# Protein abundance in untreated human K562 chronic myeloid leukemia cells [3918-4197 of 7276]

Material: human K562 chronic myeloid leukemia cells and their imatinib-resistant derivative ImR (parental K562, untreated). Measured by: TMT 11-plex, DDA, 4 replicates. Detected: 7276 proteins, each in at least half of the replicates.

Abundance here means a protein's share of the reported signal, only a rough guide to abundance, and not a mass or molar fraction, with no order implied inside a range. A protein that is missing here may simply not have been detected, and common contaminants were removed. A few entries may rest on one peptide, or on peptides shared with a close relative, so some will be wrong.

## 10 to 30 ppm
- ABHD10 – Palmitoyl-protein thioesterase ABHD10, mitochondrial [Q9NUJ1]
- ACTR6 – Actin-related protein 6 [Q9GZN1]
- ADCY6 – Adenylate cyclase type 6 [O43306]
- AHDC1 – Transcription factor Gibbin [Q5TGY3]
- ALKBH5 – RNA demethylase ALKBH5 [Q6P6C2]
- AMBRA1 – Activating molecule in BECN1-regulated autophagy protein 1 [Q9C0C7]
- ANKLE2 – Ankyrin repeat and LEM domain-containing protein 2 [Q86XL3]
- APH1A – Gamma-secretase subunit APH-1A [Q96BI3]
- APOO – MICOS complex subunit MIC26 [Q9BUR5]
- ARHGEF6 – Rho guanine nucleotide exchange factor 6 [Q15052]
- ARK2N – Protein ARK2N [Q96B23]
- ARL15 – ADP-ribosylation factor-like protein 15 [Q9NXU5]
- ARL6IP6 – ADP-ribosylation factor-like protein 6-interacting protein 6 [Q8N6S5]
- ARMT1 – Damage-control phosphatase ARMT1 [Q9H993]
- ASF1B – Histone chaperone ASF1B [Q9NVP2]
- ATP5MG – ATP synthase F(0) complex subunit g, mitochondrial [O75964]
- ATP6V1E1 – V-type proton ATPase subunit E 1 [P36543]
- ATP7A – Copper-transporting ATPase 1 [Q04656]
- AURKA – Aurora kinase A [O14965]
- B4GALT7 – Beta-1,4-galactosyltransferase 7 [Q9UBV7]
- BABAM2 – BRISC and BRCA1-A complex member 2 [Q9NXR7]
- BCKDHB – 2-oxoisovalerate dehydrogenase subunit beta, mitochondrial [P21953]
- BIRC2 – Baculoviral IAP repeat-containing protein 2 [Q13490]
- BLOC1S3 – Biogenesis of lysosome-related organelles complex 1 subunit 3 [Q6QNY0]
- BUB1 – Mitotic checkpoint serine/threonine-protein kinase BUB1 [O43683]
- CA2 – Carbonic anhydrase 2 [P00918]
- CABIN1 – Calcineurin-binding protein cabin-1 [Q9Y6J0]
- CAV1 – Caveolin-1 [Q03135]
- CAV2 – Caveolin-2 [P51636]
- CBR4 – 3-oxoacyl-[acyl-carrier-protein] reductase [Q8N4T8]
- CCDC12 – Coiled-coil domain-containing protein 12 [Q8WUD4]
- CCDC22 – Coiled-coil domain-containing protein 22 [O60826]
- CCDC91 – Coiled-coil domain-containing protein 91 [Q7Z6B0]
- CCZ1B – Vacuolar fusion protein CCZ1 homolog B [P86790]
- CDK17 – Cyclin-dependent kinase 17 [Q00537]
- CDK9 – Cyclin-dependent kinase 9 [P50750]
- CEMIP2 – Cell surface hyaluronidase CEMIP2 [Q9UHN6]
- CEP120 – Centrosomal protein of 120 kDa [Q8N960]
- CFAP298 – Cilia- and flagella-associated protein 298 [P57076]
- CHMP1A – Charged multivesicular body protein 1a [Q9HD42]
- CHMP5 – Charged multivesicular body protein 5 [Q9NZZ3]
- CHRAC1 – Chromatin accessibility complex protein 1 [Q9NRG0]
- CHUK – Inhibitor of nuclear factor kappa-B kinase subunit alpha [O15111]
- CIR1 – Corepressor interacting with RBPJ 1 [Q86X95]
- CLCN3 – H(+)/Cl(-) exchange transporter 3 [P51790]
- CLGN – Calmegin [O14967]
- COPE – Coatomer subunit epsilon [O14579]
- CPQ – Carboxypeptidase Q [Q9Y646]
- CST9L – Cystatin-9-like [Q9H4G1]
- CTBS – Di-N-acetylchitobiase [Q01459]
- CTSH – Pro-cathepsin H [P09668]
- CUSTOS – Protein CUSTOS [Q96C57]
- CWF19L2 – CWF19-like protein 2 [Q2TBE0]
- DCAF6 – DDB1- and CUL4-associated factor 6 [Q58WW2]
- DCAKD – Dephospho-CoA kinase domain-containing protein [Q8WVC6]
- DCK – Deoxycytidine kinase [P27707]
- DCP1A – mRNA-decapping enzyme 1A [Q9NPI6]
- DCP2 – m7GpppN-mRNA hydrolase [Q8IU60]
- DDX59 – Probable ATP-dependent RNA helicase DDX59 [Q5T1V6]
- DEPDC1B – DEP domain-containing protein 1B [Q8WUY9]
- DHX33 – ATP-dependent RNA helicase DHX33 [Q9H6R0]
- DIAPH3 – Protein diaphanous homolog 3 [Q9NSV4]
- DPYSL2 – Dihydropyrimidinase-related protein 2 [Q16555]
- DROSHA – Ribonuclease 3 [Q9NRR4]
- EARS2 – Nondiscriminating glutamyl-tRNA synthetase EARS2, mitochondrial [Q5JPH6]
- EFR3A – Protein EFR3 homolog A [Q14156]
- EHD4 – EH domain-containing protein 4 [Q9H223]
- ELF1 – ETS-related transcription factor Elf-1 [P32519]
- ERGIC1 – Endoplasmic reticulum-Golgi intermediate compartment protein 1 [Q969X5]
- ERI3 – ERI1 exoribonuclease 3 [O43414]
- ETHE1 – Persulfide dioxygenase ETHE1, mitochondrial [O95571]
- EVI2B – Protein EVI2B [P34910]
- EXOC6 – Exocyst complex component 6 [Q8TAG9]
- F13A1 – Coagulation factor XIII A chain [P00488]
- FADS3 – Fatty acid desaturase 3 [Q9Y5Q0]
- FAM162A – Protein FAM162A [Q96A26]
- FAM210A – Protein FAM210A [Q96ND0]
- FAM91A1 – Protein FAM91A1 [Q658Y4]
- FBXO45 – F-box/SPRY domain-containing protein 1 [P0C2W1]
- FCHO2 – F-BAR domain only protein 2 [Q0JRZ9]
- FKBP10 – Peptidyl-prolyl cis-trans isomerase FKBP10 [Q96AY3]
- FLCN – Folliculin [Q8NFG4]
- FNDC3A – Fibronectin type-III domain-containing protein 3A [Q9Y2H6]
- FRYL – Protein furry homolog-like [O94915]
- FYB1 – FYN-binding protein 1 [O15117]
- GFM2 – Ribosome-releasing factor 2, mitochondrial [Q969S9]
- GIPC1 – PDZ domain-containing protein GIPC1 [O14908]
- GLRX5 – Glutaredoxin-related protein 5, mitochondrial [Q86SX6]
- GLUD2 – Glutamate dehydrogenase 2, mitochondrial [P49448]
- GOLGA4 – Golgin subfamily A member 4 [Q13439]
- GOLGA5 – Golgin subfamily A member 5 [Q8TBA6]
- GPAT3 – Glycerol-3-phosphate acyltransferase 3 [Q53EU6]
- GPHN – Gephyrin [Q9NQX3]
- GRAP2 – GRB2-related adapter protein 2 [O75791]
- GTF2A1 – Transcription initiation factor IIA subunit 1 [P52655]
- GTF2H1 – General transcription factor IIH subunit 1 [P32780]
- HARS2 – Histidine--tRNA ligase, mitochondrial [P49590]
- HAUS6 – HAUS augmin-like complex subunit 6 [Q7Z4H7]
- HELZ – Probable helicase with zinc finger domain [P42694]
- HSP90AA4P – Putative heat shock protein HSP 90-alpha A4 [Q58FG1]
- IGBP1 – Immunoglobulin-binding protein 1 [P78318]
- IKBKB – Inhibitor of nuclear factor kappa-B kinase subunit beta [O14920]
- INTS5 – Integrator complex subunit 5 [Q6P9B9]
- IRAG2 – Inositol 1,4,5-triphosphate receptor associated 2 [Q12912]
- IRGQ – Immunity-related GTPase family Q protein [Q8WZA9]
- ISOC2 – Isochorismatase domain-containing protein 2 [Q96AB3]
- ITCH – E3 ubiquitin-protein ligase Itchy homolog [Q96J02]
- ITGB2 – Integrin beta-2 [P05107]
- ITPR1 – Inositol 1,4,5-trisphosphate-gated calcium channel ITPR1 [Q14643]
- IVNS1ABP – Influenza virus NS1A-binding protein [Q9Y6Y0]
- KANK2 – KN motif and ankyrin repeat domain-containing protein 2 [Q63ZY3]
- KBTBD2 – Kelch repeat and BTB domain-containing protein 2 [Q8IY47]
- KIF1B – Kinesin-like protein KIF1B [O60333]
- LAMTOR5 – Ragulator complex protein LAMTOR5 [O43504]
- LCP2 – Lymphocyte cytosolic protein 2 [Q13094]
- LMBRD1 – Lysosomal cobalamin transport escort protein LMBD1 [Q9NUN5]
- LMF2 – Lipase maturation factor 2 [Q9BU23]
- LRRIQ1 – Leucine-rich repeat- and IQ domain-containing protein 1 [Q96JM4]
- LRSAM1 – E3 ubiquitin-protein ligase LRSAM1 [Q6UWE0]
- LSM4 – U6 snRNA-associated Sm-like protein LSm4 [Q9Y4Z0]
- LSM5 – U6 snRNA-associated Sm-like protein LSm5 [Q9Y4Y9]
- MAN1A1 – Mannosyl-oligosaccharide 1,2-alpha-mannosidase IA [P33908]
- MAP1LC3B2 – Microtubule-associated protein 1 light chain 3 beta 2 [A6NCE7]
- MAPK3 – Mitogen-activated protein kinase 3 [P27361]
- MARS2 – Methionine--tRNA ligase, mitochondrial [Q96GW9]
- MCFD2 – Multiple coagulation factor deficiency protein 2 [Q8NI22]
- MCTS1 – Malignant T-cell-amplified sequence 1 [Q9ULC4]
- MEN1 – Menin [O00255]
- MFSD11 – UNC93-like protein MFSD11 [O43934]
- MFSD4B – Sodium-dependent glucose transporter 1 [Q5TF39]
- MGRN1 – E3 ubiquitin-protein ligase MGRN1 [O60291]
- MINPP1 – Multiple inositol polyphosphate phosphatase 1 [Q9UNW1]
- MIOS – GATOR2 complex protein MIOS [Q9NXC5]
- MIPEP – Mitochondrial intermediate peptidase [Q99797]
- MPC2 – Mitochondrial pyruvate carrier 2 [O95563]
- MPHOSPH8 – M-phase phosphoprotein 8 [Q99549]
- MPI – Mannose-6-phosphate isomerase [P34949]
- MRGBP – MRG/MORF4L-binding protein [Q9NV56]
- MRPL13 – Large ribosomal subunit protein uL13m [Q9BYD1]
- MRPL44 – Large ribosomal subunit protein mL44 [Q9H9J2]
- MRPL46 – Large ribosomal subunit protein mL46 [Q9H2W6]
- MRPS24 – Small ribosomal subunit protein uS3m [Q96EL2]
- MRPS28 – Small ribosomal subunit protein bS1m [Q9Y2Q9]
- MRS2 – Magnesium transporter MRS2 homolog, mitochondrial [Q9HD23]
- NCK1 – SH2/SH3 adapter protein NCK1 [P16333]
- NCK2 – Cytoplasmic protein NCK2 [O43639]
- NDUFA8 – NADH dehydrogenase [ubiquinone] 1 alpha subcomplex subunit 8 [P51970]
- NDUFAF3 – NADH dehydrogenase [ubiquinone] 1 alpha subcomplex assembly factor 3 [Q9BU61]
- NENF – Neudesin [Q9UMX5]
- NISCH – Nischarin [Q9Y2I1]
- NKTR – NK-tumor recognition protein [P30414]
- NRF1 – Nuclear respiratory factor 1 [Q16656]
- NUBP2 – Cytosolic Fe-S cluster assembly factor NUBP2 [Q9Y5Y2]
- OARD1 – ADP-ribose glycohydrolase OARD1 [Q9Y530]
- OTULIN – Ubiquitin thioesterase otulin [Q96BN8]
- PACS1 – Phosphofurin acidic cluster sorting protein 1 [Q6VY07]
- PARL – Presenilin-associated rhomboid-like protein, mitochondrial [Q9H300]
- PDCD2 – Programmed cell death protein 2 [Q16342]
- PDZD8 – PDZ domain-containing protein 8 [Q8NEN9]
- PEX11B – Peroxisomal membrane protein 11B [O96011]
- PGLS – 6-phosphogluconolactonase [O95336]
- PGM1 – Phosphoglucomutase-1 [P36871]
- PHACTR4 – Phosphatase and actin regulator 4 [Q8IZ21]
- PI4KB – Phosphatidylinositol 4-kinase beta [Q9UBF8]
- PJA2 – E3 ubiquitin-protein ligase Praja-2 [O43164]
- PLA2G15 – Lysosomal phospholipase A and acyltransferase [Q8NCC3]
- PLEKHF1 – Pleckstrin homology domain-containing family F member 1 [Q96S99]
- PLTP – Phospholipid transfer protein [P55058]
- PMS2 – Mismatch repair endonuclease PMS2 [P54278]
- PRORP – Mitochondrial ribonuclease P catalytic subunit [O15091]
- PRUNE1 – Exopolyphosphatase PRUNE1 [Q86TP1]
- PSMF1 – Proteasome inhibitor PI31 subunit [Q92530]
- PTCD1 – Pentatricopeptide repeat-containing protein 1, mitochondrial [O75127]
- PTGR2 – Prostaglandin reductase 2 [Q8N8N7]
- QSOX1 – Sulfhydryl oxidase 1 [O00391]
- QTRT1 – Queuine tRNA-ribosyltransferase catalytic subunit 1 [Q9BXR0]
- RAB3IL1 – Guanine nucleotide exchange factor for Rab-3A [Q8TBN0]
- RABEP1 – Rab GTPase-binding effector protein 1 [Q15276]
- RABGGTB – Geranylgeranyl transferase type-2 subunit beta [P53611]
- RABL3 – Rab-like protein 3 [Q5HYI8]
- RALBP1 – RalA-binding protein 1 [Q15311]
- RBM45 – RNA-binding protein 45 [Q8IUH3]
- RBSN – Rabenosyn-5 [Q9H1K0]
- REEP4 – Receptor expression-enhancing protein 4 [Q9H6H4]
- RFK – Riboflavin kinase [Q969G6]
- RGPD3 – RanBP2-like and GRIP domain-containing protein 3 [A6NKT7]
- RIOX1 – Ribosomal oxygenase 1 [Q9H6W3]
- RMND5A – E3 ubiquitin-protein transferase RMND5A [Q9H871]
- RNF126 – E3 ubiquitin-protein ligase RNF126 [Q9BV68]
- RP2 – Protein XRP2 [O75695]
- RPE – Ribulose-phosphate 3-epimerase [Q96AT9]
- RPP40 – Ribonuclease P protein subunit p40 [O75818]
- RSBN1 – Lysine-specific demethylase 9 [Q5VWQ0]
- RSU1 – Ras suppressor protein 1 [Q15404]
- RUSF1 – RUS family member 1 [Q96GQ5]
- RWDD1 – RWD domain-containing protein 1 [Q9H446]
- SAMD4B – Protein Smaug homolog 2 [Q5PRF9]
- SAR1B – Small COPII coat GTPase SAR1B [Q9Y6B6]
- SCFD2 – Sec1 family domain-containing protein 2 [Q8WU76]
- SCIN – Scinderin [Q9Y6U3]
- SCRN2 – Secernin-2 [Q96FV2]
- SEC24D – Protein transport protein Sec24D [O94855]
- SELENOO – Protein adenylyltransferase SelO, mitochondrial [Q9BVL4]
- SEPHS1 – Selenide, water dikinase 1 [P49903]
- SEPSECS – O-phosphoseryl-tRNA(Sec) selenium transferase [Q9HD40]
- SERPINF1 – Pigment epithelium-derived factor [P36955]
- SFT2D2 – Vesicle transport protein SFT2B [O95562]
- SIRT2 – NAD-dependent protein deacetylase sirtuin-2 [Q8IXJ6]
- SLC27A4 – Long-chain fatty acid transport protein 4 [Q6P1M0]
- SLC30A1 – Proton-coupled zinc antiporter SLC30A1 [Q9Y6M5]
- SLC38A10 – Solute carrier family 38 member 10 [Q9HBR0]
- SLC44A2 – Choline transporter-like protein 2 [Q8IWA5]
- SLC52A2 – Solute carrier family 52, riboflavin transporter, member 2 [Q9HAB3]
- SMAD5 – Mothers against decapentaplegic homolog 5 [Q99717]
- SMARCAL1 – SWI/SNF-related matrix-associated actin-dependent regulator of chromatin subfamily A-like protein 1 [Q9NZC9]
- SMG7 – Nonsense-mediated mRNA decay factor SMG7 [Q92540]
- SMIM1 – Small integral membrane protein 1 [B2RUZ4]
- SMYD3 – Histone-lysine N-methyltransferase SMYD3 [Q9H7B4]
- SNF8 – Vacuolar-sorting protein SNF8 [Q96H20]
- SNU13 – NHP2-like protein 1 [P55769]
- SORBS1 – Sorbin and SH3 domain-containing protein 1 [Q9BX66]
- SOS1 – Son of sevenless homolog 1 [Q07889]
- SP1 – Transcription factor Sp1 [P08047]
- SPAST – Spastin [Q9UBP0]
- SPECC1L – Cytospin-A [Q69YQ0]
- SPG21 – Maspardin [Q9NZD8]
- SPRYD7 – SPRY domain-containing protein 7 [Q5W111]
- SPTY2D1 – Protein SPT2 homolog [Q68D10]
- SRFBP1 – Serum response factor-binding protein 1 [Q8NEF9]
- SS18 – Protein SSXT [Q15532]
- SSU72 – RNA polymerase II subunit A C-terminal domain phosphatase SSU72 [Q9NP77]
- STAG1 – Cohesin subunit SA-1 [Q8WVM7]
- STEEP1 – STING ER exit protein [Q9H5V9]
- STK24 – Serine/threonine-protein kinase 24 [Q9Y6E0]
- STK38L – Serine/threonine-protein kinase 38-like [Q9Y2H1]
- STK4 – Serine/threonine-protein kinase 4 [Q13043]
- STON2 – Stonin-2 [Q8WXE9]
- STRN4 – Striatin-4 [Q9NRL3]
- STX5 – Syntaxin-5 [Q13190]
- STX7 – Syntaxin-7 [O15400]
- SUV39H1 – Histone-lysine N-methyltransferase SUV39H1 [O43463]
- SYK – Tyrosine-protein kinase SYK [P43405]
- TAF7 – Transcription initiation factor TFIID subunit 7 [Q15545]
- TAL1 – T-cell acute lymphocytic leukemia protein 1 [P17542]
- TAPT1 – Transmembrane anterior posterior transformation protein 1 homolog [Q6NXT6]
- TASOR – Protein TASOR [Q9UK61]
- TBP – TATA-box-binding protein [P20226]
- TLK1 – Serine/threonine-protein kinase tousled-like 1 [Q9UKI8]
- TMBIM1 – Protein lifeguard 3 [Q969X1]
- TMBIM6 – Bax inhibitor 1 [P55061]
- TMEM126A – Transmembrane protein 126A [Q9H061]
- TMEM14C – Transmembrane protein 14C [Q9P0S9]
- TMEM164 – Transmembrane protein 164 [Q5U3C3]
- TMEM223 – Transmembrane protein 223 [A0PJW6]
- TMEM41B – Transmembrane protein 41B [Q5BJD5]
- TMF1 – TATA element modulatory factor [P82094]
- TNRC6B – Trinucleotide repeat-containing gene 6B protein [Q9UPQ9]
- TONSL – Tonsoku-like protein [Q96HA7]
- TOR3A – Torsin-3A [Q9H497]
- TPD52L1 – Tumor protein D53 [Q16890]
- TSEN2 – tRNA-splicing endonuclease subunit Sen2 [Q8NCE0]
- TUT1 – Speckle targeted PIP5K1A-regulated poly(A) polymerase [Q9H6E5]
- TWNK – Twinkle mtDNA helicase [Q96RR1]
- USP32 – Ubiquitin carboxyl-terminal hydrolase 32 [Q8NFA0]
- VPS35L – VPS35 endosomal protein-sorting factor-like [Q7Z3J2]
- VPS50 – Syndetin [Q96JG6]
- WAC – WW domain-containing adapter protein with coiled-coil [Q9BTA9]
- WASHC2C – WASH complex subunit 2C [Q9Y4E1]
- WIPI2 – WD repeat domain phosphoinositide-interacting protein 2 [Q9Y4P8]
- WWP2 – NEDD4-like E3 ubiquitin-protein ligase WWP2 [O00308]
- XIAP – E3 ubiquitin-protein ligase XIAP [P98170]
- YEATS2 – YEATS domain-containing protein 2 [Q9ULM3]
- YIF1B – Protein YIF1B [Q5BJH7]
- ZFAND6 – AN1-type zinc finger protein 6 [Q6FIF0]
- ZGPAT – Zinc finger CCCH-type with G patch domain-containing protein [Q8N5A5]
- ZHX1 – Zinc fingers and homeoboxes protein 1 [Q9UKY1]
- ZMIZ2 – Zinc finger MIZ domain-containing protein 2 [Q8NF64]
- ZNF318 – Zinc finger protein 318 [Q5VUA4]
- ZNF330 – Zinc finger protein 330 [Q9Y3S2]
- ZNF813 – Zinc finger protein 813 [Q6ZN06]